Title: stag1b – Cohesin subunit SA, Danio rerio

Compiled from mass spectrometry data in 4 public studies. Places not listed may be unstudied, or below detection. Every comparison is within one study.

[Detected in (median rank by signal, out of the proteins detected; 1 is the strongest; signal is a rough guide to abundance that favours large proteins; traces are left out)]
  larva — rank 1800 of 6000 (1 study)
  larval trunk — rank 3100 of 6800 (1 study)
  embryo — rank 3900 of 7700 (1 study)
  PAC2 cells — rank 4200 of 6400 (1 study)